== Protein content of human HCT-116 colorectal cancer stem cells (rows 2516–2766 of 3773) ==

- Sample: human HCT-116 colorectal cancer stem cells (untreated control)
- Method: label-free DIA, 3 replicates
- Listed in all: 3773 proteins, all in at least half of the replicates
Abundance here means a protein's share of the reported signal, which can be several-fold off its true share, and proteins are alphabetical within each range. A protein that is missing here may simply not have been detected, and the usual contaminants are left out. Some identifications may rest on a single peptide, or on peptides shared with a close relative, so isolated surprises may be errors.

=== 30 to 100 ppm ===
AATF (Protein AATF); ABR (Active breakpoint cluster region-related protein); ABRAXAS2 (BRISC complex subunit Abraxas 2); ACYP1 (Acylphosphatase-1); ADD1 (Alpha-adducin); ADIRF (Adipogenesis regulatory factor); AFDN (Afadin); APP (Amyloid-beta precursor protein); ARL1 (ADP-ribosylation factor-like protein 1); ARMC10 (Armadillo repeat-containing protein 10); ASAH1 (Acid ceramidase); ATG4B (Cysteine protease ATG4B); ATP5MK (ATP synthase F(0) complex subunit k, mitochondrial).
BRIX1 (Ribosome biogenesis protein BRX1 homolog); C9orf78 (Splicing factor C9orf78); CBL (E3 ubiquitin-protein ligase CBL); CCDC86 (Coiled-coil domain-containing protein 86); CD109 (CD109 antigen); CD9 (CD9 antigen); CDA (Cytidine deaminase); CDC23 (Cell division cycle protein 23 homolog); CEPT1 (Choline/ethanolaminephosphotransferase 1); CHID1 (Chitinase domain-containing protein 1); CHLSN (Protein cholesin); CIRBP (Cold-inducible RNA-binding protein); CLASP1 (CLIP-associating protein 1).
CLEC3B (Tetranectin); CLNS1A (Methylosome subunit pICln); CLP1 (Polyribonucleotide 5'-hydroxyl-kinase Clp1); CLYBL (Citramalyl-CoA lyase, mitochondrial); CMTM6 (CKLF-like MARVEL transmembrane domain-containing protein 6); CPNE2 (Copine-2); CSNK1A1 (Casein kinase I isoform alpha); CSRP1 (Cysteine and glycine-rich protein 1); CTU2 (Cytoplasmic tRNA 2-thiolation protein 2); CUL2 (Cullin-2); DDX39A (ATP-dependent RNA helicase DDX39A); DDX41 (Probable ATP-dependent RNA helicase DDX41); DHFR (Dihydrofolate reductase).
DHX29 (ATP-dependent RNA helicase DHX29); DHX37 (Probable ATP-dependent RNA helicase DHX37); DIABLO (Diablo IAP-binding mitochondrial protein); DNAJC11 (DnaJ homolog subfamily C member 11); DPP9 (Dipeptidyl peptidase 9); EEA1 (Early endosome antigen 1); EIF1 (Eukaryotic translation initiation factor 1); EIF2B4 (Translation initiation factor eIF2B subunit delta); ELP2 (Elongator complex protein 2); ENOPH1 (Enolase-phosphatase E1); ERGIC3 (Endoplasmic reticulum-Golgi intermediate compartment protein 3); ERI1 (3'-5' exoribonuclease 1); ERMP1 (Endoplasmic reticulum metallopeptidase 1).
EXOC4 (Exocyst complex component 4); EXOC5 (Exocyst complex component 5); EXOSC10 (Exosome complex component 10); FAM114A2 (Protein FAM114A2); FAM83H (Protein FAM83H); FAM98A (Protein FAM98A); FASTKD2 (FAST kinase domain-containing protein 2, mitochondrial); FBLN1 (Fibulin-1); FERMT2 (Fermitin family homolog 2); FKBP9 (Peptidyl-prolyl cis-trans isomerase FKBP9); FTO (Alpha-ketoglutarate-dependent dioxygenase FTO); FUCA1 (Tissue alpha-L-fucosidase); GALNT9 (Polypeptide N-acetylgalactosaminyltransferase 9).
GLIPR2 (Golgi-associated plant pathogenesis-related protein 1); GNPDA2 (Glucosamine-6-phosphate deaminase 2); GOLT1B (Vesicle transport protein GOT1B); GRK2/GRK3 (Beta-adrenergic receptor kinase 1); GTF3C4 (General transcription factor 3C polypeptide 4); GYS2 (Glycogen [starch] synthase, liver); H6PD (GDH/6PGL endoplasmic bifunctional protein); HABP2 (Factor VII-activating protease); HARS2 (Histidine--tRNA ligase, mitochondrial); HDAC6 (Protein deacetylase HDAC6); HEBP2 (Heme-binding protein 2); HECTD1 (E3 ubiquitin-protein ligase HECTD1); HIP1R (Huntingtin-interacting protein 1-related protein).
HMGN4 (High mobility group nucleosome-binding domain-containing protein 4); HOOK1 (Protein Hook homolog 1); HSD17B8 ((3R)-3-hydroxyacyl-CoA dehydrogenase); HSF1 (Heat shock factor protein 1); HSP90AA2P (Heat shock protein HSP 90-alpha A2); IFIH1 (Interferon-induced helicase C domain-containing protein 1); IFT27 (Intraflagellar transport protein 27 homolog); INF2 (Inverted formin-2); INTS4 (Integrator complex subunit 4); JUNB (Transcription factor JunB); KDM4C (Lysine-specific demethylase 4C); KIAA2013 (Uncharacterized protein KIAA2013); KIF2A (Kinesin-like protein KIF2A).
KPNA1 (Importin subunit alpha-5); KYAT3 (Kynurenine--oxoglutarate transaminase 3); LANCL2 (LanC-like protein 2); LMAN2L (VIP36-like protein); LSG1 (Large subunit GTPase 1 homolog); LSS (Lanosterol synthase); LZIC (Protein LZIC); MAD1L1 (Mitotic spindle assembly checkpoint protein MAD1); MALT1 (Mucosa-associated lymphoid tissue lymphoma translocation protein 1); MCAT (Malonyl-CoA-acyl carrier protein transacylase, mitochondrial); MED25 (Mediator of RNA polymerase II transcription subunit 25); METTL1 (tRNA (guanine-N(7)-)-methyltransferase); MFN2 (Mitofusin-2).
MRPL39 (Large ribosomal subunit protein mL39); MRPS10 (Small ribosomal subunit protein uS10m); MRPS17 (Small ribosomal subunit protein uS17m); MRPS9 (Small ribosomal subunit protein uS9m); MSH2 (DNA mismatch repair protein Msh2); NARS2 (Asparaginyl-tRNA synthetase); NCAPG (Condensin complex subunit 3); NDUFA5 (NADH dehydrogenase [ubiquinone] 1 alpha subcomplex subunit 5); NELFCD (Negative elongation factor C/D); NELFE (Negative elongation factor E); NKRF (NF-kappa-B-repressing factor); NUDCD3 (NudC domain-containing protein 3); NUP88 (Nuclear pore complex protein Nup88).
OGT (UDP-N-acetylglucosamine--peptide N-acetylglucosaminyltransferase 110 kDa subunit); ORMDL2/ORMDL1 (ORM1-like protein 2); OTUD4 (OTU domain-containing protein 4); OXSM (3-oxoacyl-[acyl-carrier-protein] synthase, mitochondrial); PARP9 (Protein mono-ADP-ribosyltransferase PARP9); PDCD6 (Programmed cell death protein 6); PDCL3 (Phosducin-like protein 3); PDS5B (Sister chromatid cohesion protein PDS5 homolog B); PEA15 (Astrocytic phosphoprotein PEA-15); PFDN1 (Prefoldin subunit 1); PIN4 (Peptidyl-prolyl cis-trans isomerase NIMA-interacting 4); PIP4K2A (Phosphatidylinositol 5-phosphate 4-kinase type-2 alpha); PITRM1 (Presequence protease, mitochondrial).
PLRG1 (Pleiotropic regulator 1); POGZ (Pogo transposable element with ZNF domain); POLR2C (DNA-directed RNA polymerase II subunit RPB3); PPFIBP1 (Liprin-beta-1); PPP1R10 (Serine/threonine-protein phosphatase 1 regulatory subunit 10); PPP1R2/PPP1R2B (Protein phosphatase inhibitor 2); PRKAA1 (5'-AMP-activated protein kinase catalytic subunit alpha-1); PRRC2A (Protein PRRC2A); PTDSS2 (Phosphatidylserine synthase 2); RAB9A (Ras-related protein Rab-9A); RAE1 (mRNA export factor RAE1); RANBP3 (Ran-binding protein 3); RBBP5 (Retinoblastoma-binding protein 5).
RBM33 (RNA-binding protein 33); RBM34 (RNA-binding protein 34); RCOR1 (REST corepressor 1); REPS1 (RalBP1-associated Eps domain-containing protein 1); RING1 (E3 ubiquitin-protein ligase RING1); RIOX2 (Ribosomal oxygenase 2); RPP38 (Ribonuclease P protein subunit p38); S100A14 (Protein S100-A14); SARS2 (Serine--tRNA ligase, mitochondrial); SCAMP1 (Secretory carrier-associated membrane protein 1); SDF4 (45 kDa calcium-binding protein); SEC24A (Protein transport protein Sec24A); SEPTIN8 (Septin-8).
SH3GLB1 (Endophilin-B1); SH3GLB2 (Endophilin-B2); SLC29A1 (Equilibrative nucleoside transporter 1); SMARCB1 (SWI/SNF-related matrix-associated actin-dependent regulator of chromatin subfamily B member 1); SNAP29 (Synaptosomal-associated protein 29); SNCG (Gamma-synuclein); SNX9 (Sorting nexin-9); SPOUT1 (28S rRNA (uridine-N(3))-methyltransferase); SRA1 (Steroid receptor RNA activator 1); SRPRA (Signal recognition particle receptor subunit alpha); STRN3 (Striatin-3); STRN4 (Striatin-4); STX10 (Syntaxin-10).
TAOK1 (Serine/threonine-protein kinase TAO1); TBC1D5 (TBC1 domain family member 5); TBK1 (Serine/threonine-protein kinase TBK1); TMED5 (Transmembrane emp24 domain-containing protein 5); TMEM160 (Transmembrane protein 160); TOMM20 (Mitochondrial import receptor subunit TOM20 homolog); TOP2B (DNA topoisomerase 2-beta); TOR1AIP2 (Torsin-1A-interacting protein 2); TOX4 (TOX high mobility group box family member 4); TPBG (Trophoblast glycoprotein); TTC1 (Tetratricopeptide repeat protein 1); TUBB4A (Tubulin beta-4A chain); USP15 (Ubiquitin carboxyl-terminal hydrolase 15).
USP9X (Ubiquitin carboxyl-terminal hydrolase 9X); UTP25 (U3 small nucleolar RNA-associated protein 25 homolog); UTP4 (U3 small nucleolar RNA-associated protein 4 homolog); WASL (Actin nucleation-promoting factor WASL); WDR33 (pre-mRNA 3' end processing protein WDR33); WDR44 (WD repeat-containing protein 44); YRDC (Threonylcarbamoyl-AMP synthase); ZCCHC8 (Zinc finger CCHC domain-containing protein 8); ZPR1 (Zinc finger protein ZPR1).

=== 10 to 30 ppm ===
ABCF3 (ATP-binding cassette sub-family F member 3); ARFGAP2 (ADP-ribosylation factor GTPase-activating protein 2); ARHGEF16 (Rho guanine nucleotide exchange factor 16); ASCC3 (Activating signal cointegrator 1 complex subunit 3); ATG3 (Ubiquitin-like-conjugating enzyme ATG3); CDC20 (Cell division cycle protein 20 homolog); CREB1 (Cyclic AMP-responsive element-binding protein 1); CTNNBL1 (Beta-catenin-like protein 1); CUL5 (Cullin-5); DCAF5 (DDB1- and CUL4-associated factor 5); DNAI1 (Dynein axonemal intermediate chain 1); DOCK1 (Dedicator of cytokinesis protein 1); ESPN (Espin); FAM169A (Soluble lamin-associated protein of 75 kDa); FLOT1 (Flotillin-1); FSD1 (Fibronectin type III and SPRY domain-containing protein 1); GAN (Gigaxonin); GGA1 (ADP-ribosylation factor-binding protein GGA1); GGA3 (ADP-ribosylation factor-binding protein GGA3); GNL2 (Nucleolar GTP-binding protein 2); GRIPAP1 (GRIP1-associated protein 1); HSPA1L (Heat shock 70 kDa protein 1-like).
LRRC1 (Leucine-rich repeat-containing protein 1); MAP1S (Microtubule-associated protein 1S); MGAT2 (Alpha-1,6-mannosyl-glycoprotein 2-beta-N-acetylglucosaminyltransferase); MINPP1 (Multiple inositol polyphosphate phosphatase 1); MRPS28 (Small ribosomal subunit protein bS1m); MYH4 (Myosin-4); MYO18A (Unconventional myosin-XVIIIa); NAA25 (N-alpha-acetyltransferase 25, NatB auxiliary subunit); NDUFB7 (NADH dehydrogenase [ubiquinone] 1 beta subcomplex subunit 7); NUP214 (Nuclear pore complex protein Nup214); PALS2 (Protein PALS2); PELP1 (Proline-, glutamic acid- and leucine-rich protein 1); PEX14 (Peroxisomal membrane protein PEX14); PHF6 (PHD finger protein 6); PLS1 (Plastin-1); PNPO (Pyridoxine-5'-phosphate oxidase); PYM1 (Partner of Y14 and mago); RABL6 (Rab-like protein 6); RB1 (Retinoblastoma-associated protein); RBPJ (Recombining binding protein suppressor of hairless); RNF126 (E3 ubiquitin-protein ligase RNF126); RNF214 (RING finger protein 214).
SDAD1 (Protein SDA1 homolog); SDCBP (Syntenin-1); SETD3 (Actin-histidine N-methyltransferase); SLC35E1 (Solute carrier family 35 member E1); SMPD4 (Sphingomyelin phosphodiesterase 4); SPAG7 (Sperm-associated antigen 7); SPTLC2 (Serine palmitoyltransferase 2); STK26 (Serine/threonine-protein kinase 26); SUOX (Sulfite oxidase, mitochondrial); TDP2 (Tyrosyl-DNA phosphodiesterase 2); TEX264 (Testis-expressed protein 264); TIMM50 (Mitochondrial import inner membrane translocase subunit TIM50); TMSB4X (Thymosin beta-4); TPX2 (Targeting protein for Xklp2); VPS51 (Vacuolar protein sorting-associated protein 51 homolog); ZDHHC20 (Palmitoyltransferase ZDHHC20).